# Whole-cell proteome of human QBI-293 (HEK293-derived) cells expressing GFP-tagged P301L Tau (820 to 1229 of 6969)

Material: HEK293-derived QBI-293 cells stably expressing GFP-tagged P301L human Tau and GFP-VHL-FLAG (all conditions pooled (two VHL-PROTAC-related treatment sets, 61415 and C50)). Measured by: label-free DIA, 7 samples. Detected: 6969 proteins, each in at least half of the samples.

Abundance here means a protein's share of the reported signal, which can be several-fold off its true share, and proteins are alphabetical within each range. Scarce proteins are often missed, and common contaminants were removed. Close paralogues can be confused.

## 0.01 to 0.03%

| gene | name |
| --- | --- |
| AASDHPPT | L-aminoadipate-semialdehyde dehydrogenase-phosphopantetheinyl transferase |
| ABCD3 | ATP-binding cassette sub-family D member 3 |
| ABCE1 | ATP-binding cassette sub-family E member 1 |
| ACADM | Medium-chain specific acyl-CoA dehydrogenase, mitochondrial |
| ACIN1 | Apoptotic chromatin condensation inducer in the nucleus |
| ACSL3 | Fatty acid CoA ligase Acsl3 |
| ACTL6A | Actin-like protein 6A |
| ACTN1 | Alpha-actinin-1 |
| ACTR1A | Alpha-centractin |
| ADISSP | Adipose-secreted signaling protein |
| ADSS2 | Adenylosuccinate synthetase isozyme 2 |
| AGPS | Alkyldihydroxyacetonephosphate synthase, peroxisomal |
| AIFM1 | Apoptosis-inducing factor 1, mitochondrial |
| AK1 | Adenylate kinase isoenzyme 1 |
| AK3 | GTP:AMP phosphotransferase AK3, mitochondrial |
| AK4 | Adenylate kinase 4, mitochondrial |
| AKR1B1 | Aldo-keto reductase family 1 member B1 |
| ANP32E | Acidic leucine-rich nuclear phosphoprotein 32 family member E |
| ANXA11 | Annexin A11 |
| ANXA7 | Annexin A7 |
| AP1B1 | AP-1 complex subunit beta-1 |
| AP2M1 | AP-2 complex subunit mu |
| AP2S1 | AP-2 complex subunit sigma |
| AP3B1 | AP-3 complex subunit beta-1 |
| ARL6IP1 | ADP-ribosylation factor-like protein 6-interacting protein 1 |
| ARPC5 | Actin-related protein 2/3 complex subunit 5 |
| ATAD3A | ATPase family AAA domain-containing protein 3A |
| ATAD3B/ATAD3A | ATPase family AAA domain-containing protein 3B |
| ATP1B3 | Sodium/potassium-transporting ATPase subunit beta-3 |
| ATP5F1D | ATP synthase F(1) complex subunit delta, mitochondrial |
| ATP5PB | ATP synthase peripheral stalk subunit b, mitochondrial |
| ATP6V1E1 | V-type proton ATPase subunit E 1 |
| BAG2 | BAG family molecular chaperone regulator 2 |
| BAG6 | Large proline-rich protein BAG6 |
| BASP1 | Brain acid soluble protein 1 |
| BCAS2 | Pre-mRNA-splicing factor SPF27 |
| BCLAF1 | Bcl-2-associated transcription factor 1 |
| BOP1 | Ribosome biogenesis protein BOP1 |
| BTF3L4 | Transcription factor BTF3 homolog 4 |
| BZW2 | eIF5-mimic protein 1 |
| CADM1 | Cell adhesion molecule 1 |
| CAPN2 | Calpain-2 catalytic subunit |
| CAST | Calpastatin |
| CCAR1 | Cell division cycle and apoptosis regulator protein 1 |
| CD151 | CD151 antigen |
| CDC123 | Translation initiation factor eIF2 assembly protein |
| CDC42 | Cell division control protein 42 homolog |
| CDK2 | Cyclin-dependent kinase 2 |
| CDK4 | Cyclin-dependent kinase 4 |
| CELF1 | CUGBP Elav-like family member 1 |
| CEPT1 | Choline/ethanolaminephosphotransferase 1 |
| CHMP2A | Charged multivesicular body protein 2a |
| CHORDC1 | Cysteine and histidine-rich domain-containing protein 1 |
| CIAPIN1 | Anamorsin |
| CKAP5 | Cytoskeleton-associated protein 5 |
| CLPTM1 | Putative lipid scramblase CLPTM1 |
| CNOT1 | CCR4-NOT transcription complex subunit 1 |
| COLGALT1 | Procollagen galactosyltransferase 1 |
| COPE | Coatomer subunit epsilon |
| COPG1 | Coatomer subunit gamma-1 |
| COPS3 | COP9 signalosome complex subunit 3 |
| COPZ1 | Coatomer subunit zeta-1 |
| CPSF7 | Cleavage and polyadenylation specificity factor subunit 7 |
| CREG1 | Protein CREG1 |
| CSNK2B | Casein kinase II subunit beta |
| CSRP1 | Cysteine and glycine-rich protein 1 |
| CTPS1 | CTP synthase 1 |
| CYB5B | Cytochrome b5 type B |
| DARS2 | Aspartate--tRNA ligase, mitochondrial |
| DCTN1 | Dynactin subunit 1 |
| DCTPP1 | dCTP pyrophosphatase 1 |
| DDAH1 | N(G),N(G)-dimethylarginine dimethylaminohydrolase 1 |
| DDX18 | ATP-dependent RNA helicase DDX18 |
| DDX19A/DDX19B | ATP-dependent RNA helicase DDX19A |
| DDX20 | Probable ATP-dependent RNA helicase DDX20 |
| DDX23 | Probable ATP-dependent RNA helicase DDX23 |
| DDX42 | ATP-dependent RNA helicase DDX42 |
| DECR1 | 2,4-dienoyl-CoA reductase [(3E)-enoyl-CoA-producing], mitochondrial |
| DEK | Protein DEK |
| DENR | Density-regulated protein |
| DHCR7 | 7-dehydrocholesterol reductase |
| DKC1 | H/ACA ribonucleoprotein complex subunit DKC1 |
| DNAH9 | Dynein axonemal heavy chain 9 |
| DNAJC9 | DnaJ homolog subfamily C member 9 |
| DNM1L | Dynamin-1-like protein |
| DNMT1 | DNA (cytosine-5)-methyltransferase 1 |
| DPM1 | Dolichol-phosphate mannosyltransferase subunit 1 |
| DPP3 | Dipeptidyl peptidase 3 |
| DPYSL2 | Dihydropyrimidinase-related protein 2 |
| DRG1 | Developmentally-regulated GTP-binding protein 1 |
| DSP | Desmoplakin |
| DYNC1I2 | Cytoplasmic dynein 1 intermediate chain 2 |
| DYNLL1 | Dynein light chain 1, cytoplasmic |
| EDC3 | Enhancer of mRNA-decapping protein 3 |
| EIF1AX | Eukaryotic translation initiation factor 1A, X-chromosomal |
| EIF3G | Eukaryotic translation initiation factor 3 subunit G |
| EIF3J | Eukaryotic translation initiation factor 3 subunit J |
| EIF3L | Eukaryotic translation initiation factor 3 subunit L |
| EIF3M | Eukaryotic translation initiation factor 3 subunit M |
| EIF4A2 | Eukaryotic initiation factor 4A-II |
| EIF4E | Eukaryotic translation initiation factor 4E |
| EIF4G2 | Eukaryotic translation initiation factor 4 gamma 2 |
| EIF5 | Eukaryotic translation initiation factor 5 |
| ELAVL1 | ELAV-like protein 1 |
| ELP1 | Elongator complex protein 1 |
| EML6 | Echinoderm microtubule-associated protein-like 6 |
| ENAH | Protein enabled homolog |
| ENSA | Alpha-endosulfine |
| ERLIN2 | Erlin-2 |
| ESYT1 | Extended synaptotagmin-1 |
| FAM120A | Constitutive coactivator of PPAR-gamma-like protein 1 |
| FAM162A | Protein FAM162A |
| FAM98B | Protein FAM98B |
| FDXR | NADPH:adrenodoxin oxidoreductase, mitochondrial |
| FHL1 | Four and a half LIM domains protein 1 |
| FKBP8 | Peptidyl-prolyl cis-trans isomerase FKBP8 |
| FLNB | Filamin-B |
| FTSJ3 | pre-rRNA 2'-O-ribose RNA methyltransferase FTSJ3 |
| GALK1 | Galactokinase |
| GAPVD1 | GTPase-activating protein and VPS9 domain-containing protein 1 |
| GAR1 | H/ACA ribonucleoprotein complex subunit 1 |
| GARS1 | Glycine--tRNA ligase |
| GET3 | ATPase GET3 |
| GFM1 | Elongation factor G, mitochondrial |
| GNL3 | Guanine nucleotide-binding protein-like 3 |
| GNS | N-acetylglucosamine-6-sulfatase |
| GPS1 | COP9 signalosome complex subunit 1 |
| GRHPR | Glyoxylate reductase/hydroxypyruvate reductase |
| GRSF1 | G-rich sequence factor 1 |
| GTF3C5 | General transcription factor 3C polypeptide 5 |
| H1-10 | Histone H1.10 |
| H2BC20P/H2BC19P | Putative histone H2B type 2-C |
| HACD3 | Very-long-chain (3R)-3-hydroxyacyl-CoA dehydratase 3 |
| HADH | Hydroxyacyl-coenzyme A dehydrogenase, mitochondrial |
| HADHB | Trifunctional enzyme subunit beta, mitochondrial |
| HAT1 | Histone acetyltransferase type B catalytic subunit |
| HDAC1 | Histone deacetylase 1 |
| HDAC2 | Histone deacetylase 2 |
| HDGF | Hepatoma-derived growth factor |
| HMGB2 | High mobility group protein B2 |
| HMGN1 | Non-histone chromosomal protein HMG-14 |
| HNRNPH3 | Heterogeneous nuclear ribonucleoprotein H3 |
| HNRNPUL2 | Heterogeneous nuclear ribonucleoprotein U-like protein 2 |
| HOOK3 | Protein Hook homolog 3 |
| HSDL2 | Hydroxysteroid dehydrogenase-like protein 2 |
| HSP90AA4P | Putative heat shock protein HSP 90-alpha A4 |
| HUWE1 | E3 ubiquitin-protein ligase HUWE1 |
| HYOU1 | Hypoxia up-regulated protein 1 |
| HYPK | Huntingtin-interacting protein K |
| IDH2 | Isocitrate dehydrogenase [NADP], mitochondrial |
| IGF2BP2 | Insulin-like growth factor 2 mRNA-binding protein 2 |
| IGF2R | Cation-independent mannose-6-phosphate receptor |
| ILKAP | Integrin-linked kinase-associated serine/threonine phosphatase 2C |
| ILVBL | 2-hydroxyacyl-CoA lyase 2 |
| IPO4 | Importin-4 |
| IQGAP1 | Ras GTPase-activating-like protein IQGAP1 |
| ISOC1 | Isochorismatase domain-containing protein 1 |
| ISOC2 | Isochorismatase domain-containing protein 2 |
| ISYNA1 | Inositol-3-phosphate synthase 1 |
| KARS1 | Lysine--tRNA ligase |
| KIF2A | Kinesin-like protein KIF2A |
| KIF5C/KIF5B | Kinesin heavy chain isoform 5C |
| KLC3 | Kinesin light chain 3 |
| KPNA4 | Importin subunit alpha-3 |
| KRT19 | Keratin, type I cytoskeletal 19 |
| LAMP1 | Lysosome-associated membrane glycoprotein 1 |
| LBR | Delta(14)-sterol reductase LBR |
| LETM1 | Mitochondrial proton/calcium exchanger protein |
| LMAN1 | Protein ERGIC-53 |
| LONP1 | Lon protease homolog, mitochondrial |
| LPCAT1 | Lysophosphatidylcholine acyltransferase 1 |
| LSM2 | U6 snRNA-associated Sm-like protein LSm2 |
| LUC7L3 | Luc7-like protein 3 |
| LYPLA1 | Acyl-protein thioesterase 1 |
| MACROD1 | ADP-ribose glycohydrolase MACROD1 |
| MACROH2A2 | Core histone macro-H2A.2 |
| MAGED2 | Melanoma-associated antigen D2 |
| MAP4 | Microtubule-associated protein 4 |
| MBNL2/MBNL1 | Muscleblind-like protein 2 |
| MCTS1 | Malignant T-cell-amplified sequence 1 |
| ME2 | NAD-dependent malic enzyme, mitochondrial |
| MEA1 | Male-enhanced antigen 1 |
| METAP2 | Methionine aminopeptidase 2 |
| MLEC | Malectin |
| MRE11 | Double-strand break repair protein MRE11 |
| MRI1 | Methylthioribose-1-phosphate isomerase |
| MRPL10 | Large ribosomal subunit protein uL10m |
| MRPL11 | Large ribosomal subunit protein uL11m |
| MRPL15 | Large ribosomal subunit protein uL15m |
| MRPL21 | Large ribosomal subunit protein bL21m |
| MRPL45 | Large ribosomal subunit protein mL45 |
| MRPS16 | Small ribosomal subunit protein bS16m |
| MRPS2 | Small ribosomal subunit protein uS2m |
| MRPS22 | Small ribosomal subunit protein mS22 |
| MRPS28 | Small ribosomal subunit protein bS1m |
| MRPS33 | Small ribosomal subunit protein mS33 |
| MRPS34 | Small ribosomal subunit protein mS34 |
| MSH2 | DNA mismatch repair protein Msh2 |
| MSH6 | DNA mismatch repair protein Msh6 |
| MTHFD1L | Monofunctional C1-tetrahydrofolate synthase, mitochondrial |
| MTREX | Exosome RNA helicase MTR4 |
| MYBBP1A | Myb-binding protein 1A |
| MYCBP | c-Myc-binding protein |
| MYDGF | Myeloid-derived growth factor |
| MYG1 | MYG1 exonuclease |
| MYH10 | Myosin-10 |
| NAA10 | N-alpha-acetyltransferase 10 |
| NACA | Nascent polypeptide-associated complex subunit alpha, muscle-specific form |
| NADK2 | NAD kinase 2, mitochondrial |
| NBN | Nibrin |
| NCAPD2 | Condensin complex subunit 1 |
| NCAPH | Condensin complex subunit 2 |
| NDRG3 | Protein NDRG3 |
| NDUFA4 | Cytochrome c oxidase subunit NDUFA4 |
| NDUFA8 | NADH dehydrogenase [ubiquinone] 1 alpha subcomplex subunit 8 |
| NDUFA9 | NADH dehydrogenase [ubiquinone] 1 alpha subcomplex subunit 9, mitochondrial |
| NDUFAF3 | NADH dehydrogenase [ubiquinone] 1 alpha subcomplex assembly factor 3 |
| NDUFS3 | NADH dehydrogenase [ubiquinone] iron-sulfur protein 3, mitochondrial |
| NDUFS8 | NADH dehydrogenase [ubiquinone] iron-sulfur protein 8, mitochondrial |
| NELFCD | Negative elongation factor C/D |
| NELFE | Negative elongation factor E |
| NIPSNAP1 | Protein NipSnap homolog 1 |
| NIPSNAP2 | Protein NipSnap homolog 2 |
| NIT2 | Omega-amidase NIT2 |
| NME1 | Nucleoside diphosphate kinase A |
| NMT1 | Glycylpeptide N-tetradecanoyltransferase 1 |
| NNT | NAD(P) transhydrogenase, mitochondrial |
| NOLC1 | Nucleolar and coiled-body phosphoprotein 1 |
| NPM3 | Nucleoplasmin-3 |
| NSA2 | Ribosome biogenesis protein NSA2 homolog |
| NSDHL | Sterol-4-alpha-carboxylate 3-dehydrogenase, decarboxylating |
| NSF | Vesicle-fusing ATPase |
| NTMT1 | N-terminal Xaa-Pro-Lys N-methyltransferase 1 |
| NUBP2 | Cytosolic Fe-S cluster assembly factor NUBP2 |
| NUMA1 | Nuclear mitotic apparatus protein 1 |
| NUP210 | Nuclear pore membrane glycoprotein 210 |
| NUP50 | Nuclear pore complex protein Nup50 |
| NUP62 | Nuclear pore glycoprotein p62 |
| OCIAD1 | OCIA domain-containing protein 1 |
| PABPC1 | Polyadenylate-binding protein 1 |
| PABPN1 | Polyadenylate-binding protein 2 |
| PAFAH1B2 | Platelet-activating factor acetylhydrolase IB subunit alpha2 |
| PAIP1 | Polyadenylate-binding protein-interacting protein 1 |
| PBK | Lymphokine-activated killer T-cell-originated protein kinase |
| PCID2 | PCI domain-containing protein 2 |
| PCNP | PEST proteolytic signal-containing nuclear protein |
| PDAP1 | 28 kDa heat- and acid-stable phosphoprotein |
| PDCD10 | Programmed cell death protein 10 |
| PDIA4 | Protein disulfide-isomerase A4 |
| PDK3 | [Pyruvate dehydrogenase (acetyl-transferring)] kinase isozyme 3, mitochondrial |
| PDLIM5 | PDZ and LIM domain protein 5 |
| PDXK | Pyridoxal kinase |
| PEF1 | Peflin |
| PFDN4 | Prefoldin subunit 4 |
| PFKM | ATP-dependent 6-phosphofructokinase, muscle type |
| PGM1 | Phosphoglucomutase-1 |
| PGM2 | Phosphopentomutase |
| PGM3 | Phosphoacetylglucosamine mutase |
| PHPT1 | 14 kDa phosphohistidine phosphatase |
| PITPNB | Phosphatidylinositol transfer protein beta isoform |
| PITRM1 | Presequence protease, mitochondrial |
| PLP2 | Proteolipid protein 2 |
| PMPCA | Mitochondrial-processing peptidase subunit alpha |
| PNN | Pinin |
| PNPO | Pyridoxine-5'-phosphate oxidase |
| PNPT1 | Polyribonucleotide nucleotidyltransferase 1, mitochondrial |
| POLA1 | DNA polymerase alpha catalytic subunit |
| POLR1C | DNA-directed RNA polymerases I and III subunit RPAC1 |
| POLR2A | DNA-directed RNA polymerase II subunit RPB1 |
| POP1 | Ribonucleases P/MRP protein subunit POP1 |
| PPAT | Amidophosphoribosyltransferase |
| PPID | Peptidyl-prolyl cis-trans isomerase D |
| PPP2CA | Serine/threonine-protein phosphatase 2A catalytic subunit alpha isoform |
| PPP2R2A | Serine/threonine-protein phosphatase 2A 55 kDa regulatory subunit B alpha isoform |
| PPP2R5D | Serine/threonine-protein phosphatase 2A 56 kDa regulatory subunit delta isoform |
| PPP6R3 | Serine/threonine-protein phosphatase 6 regulatory subunit 3 |
| PREP | Prolyl endopeptidase |
| PRIM2 | DNA primase large subunit |
| PRKAR1A | cAMP-dependent protein kinase type I-alpha regulatory subunit |
| PRMT3 | Protein arginine N-methyltransferase 3 |
| PRPS1 | Ribose-phosphate pyrophosphokinase 1 |
| PSMB3 | Proteasome subunit beta type-3 |
| PSMB5 | Proteasome subunit beta type-5 |
| PSMB7 | Proteasome subunit beta type-7 |
| PSMD14 | 26S proteasome non-ATPase regulatory subunit 14 |
| PSMD6 | 26S proteasome non-ATPase regulatory subunit 6 |
| PSMD7 | 26S proteasome non-ATPase regulatory subunit 7 |
| PSME1 | Proteasome activator complex subunit 1 |
| PSMF1 | Proteasome inhibitor PI31 subunit |
| PYCR1 | Pyrroline-5-carboxylate reductase 1, mitochondrial |
| PYCR2 | Pyrroline-5-carboxylate reductase 2 |
| PYGL | Glycogen phosphorylase, liver form |
| QKI | KH domain-containing RNA-binding protein QKI |
| RAB10 | Ras-related protein Rab-10 |
| RAB18 | Ras-related protein Rab-18 |
| RAB5B | Ras-related protein Rab-5B |
| RAB8A | Ras-related protein Rab-8A |
| RABL6 | Rab-like protein 6 |
| RAD21 | Double-strand-break repair protein rad21 homolog |
| RAD23A | UV excision repair protein RAD23 homolog A |
| RARS1 | Arginine--tRNA ligase, cytoplasmic |
| RBM25 | RNA-binding protein 25 |
| RBM4B/RBM4 | RNA-binding protein 4B |
| REXO2 | Oligoribonuclease, mitochondrial |
| RFC4 | Replication factor C subunit 4 |
| RNPEP | Aminopeptidase B |
| RO60 | RNA-binding protein RO60 |
| RPA1 | Replication protein A 70 kDa DNA-binding subunit |
| RPE | Ribulose-phosphate 3-epimerase |
| RPS15 | Small ribosomal subunit protein uS19 |
| RPS6KA3 | Ribosomal protein S6 kinase alpha-3 |
| S100A11 | Protein S100-A11 |
| S100A13 | Protein S100-A13 |
| SAFB2 | Scaffold attachment factor B2 |
| SBDS | Ribosome maturation protein SBDS |
| SDHAF2 | Succinate dehydrogenase assembly factor 2, mitochondrial |
| SEC11A | Signal peptidase complex catalytic subunit SEC11A |
| SEC16A | Protein transport protein Sec16A |
| SEC22B | Vesicle-trafficking protein SEC22b |
| SEC23A | Protein transport protein Sec23A |
| SEC23IP | SEC23-interacting protein |
| SEC61A1 | Protein transport protein Sec61 subunit alpha isoform 1 |
| SEC61B | Protein transport protein Sec61 subunit beta |
| SEH1L | Nucleoporin SEH1 |
| SEPTIN11 | Septin-11 |
| SEPTIN7 | Septin-7 |
| SERPINB6 | Serpin B6 |
| SF3A1 | Splicing factor 3A subunit 1 |
| SF3A3 | Splicing factor 3A subunit 3 |
| SF3B6 | Splicing factor 3B subunit 6 |
| SFXN3 | Sideroflexin-3 |
| SLC25A1 | Tricarboxylate transport protein, mitochondrial |
| SLC25A10 | Mitochondrial dicarboxylate carrier |
| SLC25A13 | Electrogenic aspartate/glutamate antiporter SLC25A13, mitochondrial |
| SLC25A24 | Mitochondrial adenyl nucleotide antiporter SLC25A24 |
| SLC2A3 | Solute carrier family 2, facilitated glucose transporter member 3 |
| SLC7A5 | Large neutral amino acids transporter small subunit 1 |
| SMAD9/SMAD3/SMAD2/… | Mothers against decapentaplegic homolog 9 |
| SMAP | Small acidic protein |
| SMARCA5 | SWI/SNF-related matrix-associated actin-dependent regulator of chromatin subfamily A member 5 |
| SMC3 | Structural maintenance of chromosomes protein 3 |
| SMC4 | Structural maintenance of chromosomes protein 4 |
| SNRPA1 | U2 small nuclear ribonucleoprotein A' |
| SNX2 | Sorting nexin-2 |
| SNX6 | Sorting nexin-6 |
| SON | Protein SON |
| SPAG9 | C-Jun-amino-terminal kinase-interacting protein 4 |
| SPTAN1 | Spectrin alpha chain, non-erythrocytic 1 |
| SPTBN1 | Spectrin beta chain, non-erythrocytic 1 |
| SRI | Sorcin |
| SRP68 | Signal recognition particle subunit SRP68 |
| SRP72 | Signal recognition particle subunit SRP72 |
| SRRT | Serrate RNA effector molecule homolog |
| SRSF5 | Serine/arginine-rich splicing factor 5 |
| SRSF7 | Serine/arginine-rich splicing factor 7 |
| STAU1 | Double-stranded RNA-binding protein Staufen homolog 1 |
| STRBP | Spermatid perinuclear RNA-binding protein |
| SUCLG1 | Succinate--CoA ligase [ADP/GDP-forming] subunit alpha, mitochondrial |
| SUCLG2 | Succinate--CoA ligase [GDP-forming] subunit beta, mitochondrial |
| SUPT4H1 | Transcription elongation factor SPT4 |
| SYNCRIP | Heterogeneous nuclear ribonucleoprotein Q |
| TBCB | Tubulin-folding cofactor B |
| TCEA1 | Transcription elongation factor A protein 1 |
| TCOF1 | Treacle protein |
| TECR | Very-long-chain enoyl-CoA reductase |
| TFG | Protein TFG |
| THOC3 | THO complex subunit 3 |
| TIMM50 | Mitochondrial import inner membrane translocase subunit TIM50 |
| TIPRL | TIP41-like protein |
| TK1 | Thymidine kinase, cytosolic |
| TMEM123 | Porimin |
| TMPO | Lamina-associated polypeptide 2, isoform alpha |
| TMX1 | Thioredoxin-related transmembrane protein 1 |
| TOMM70 | Mitochondrial import receptor subunit TOM70 |
| TOP2A | DNA topoisomerase 2-alpha |
| TP53 | Cellular tumor antigen p53 |
| TPD52L2 | Tumor protein D54 |
| TPT1 | Translationally-controlled tumor protein |
| TRA2A | Transformer-2 protein homolog alpha |
| TRIM25 | E3 ubiquitin/ISG15 ligase TRIM25 |
| TSNAX | Translin-associated protein X |
| TSR1 | Pre-rRNA-processing protein TSR1 homolog |
| TTLL12 | Tubulin--tyrosine ligase-like protein 12 |
| TWF1 | Twinfilin-1 |
| TXLNA | Alpha-taxilin |
| TXNL1 | Thioredoxin-like protein 1 |
| UBAP2L | Ubiquitin-associated protein 2-like |
| UBE2K | Ubiquitin-conjugating enzyme E2 K |
| UBE2V1 | Ubiquitin-conjugating enzyme E2 variant 1 |
| UBTF | Nucleolar transcription factor 1 |
| UCHL5 | Ubiquitin carboxyl-terminal hydrolase isozyme L5 |
| UFC1 | Ubiquitin-fold modifier-conjugating enzyme 1 |
| UFD1 | Ubiquitin recognition factor in ER-associated degradation protein 1 |
| UGGT1 | UDP-glucose:glycoprotein glucosyltransferase 1 |
| UGP2 | UTP--glucose-1-phosphate uridylyltransferase |
| UMPS | Uridine 5'-monophosphate synthase |
| UQCRC2 | Cytochrome b-c1 complex subunit 2, mitochondrial |
| UQCRFS1 | Cytochrome b-c1 complex subunit Rieske, mitochondrial |
| UQCRH | Cytochrome b-c1 complex subunit 6, mitochondrial |
| VPS4A | Vacuolar protein sorting-associated protein 4A |
| WDR18 | WD repeat-containing protein 18 |
| WDR36 | WD repeat-containing protein 36 |
| XPNPEP1 | Xaa-Pro aminopeptidase 1 |
| XPO5 | Exportin-5 |
| ZC3H15 | Zinc finger CCCH domain-containing protein 15 |
| ZFR | Zinc finger RNA-binding protein |
| ZMPSTE24 | CAAX prenyl protease 1 homolog |
| ZNF207 | BUB3-interacting and GLEBS motif-containing protein ZNF207 |
| ZNF326 | DBIRD complex subunit ZNF326 |
| ZYX | Zyxin |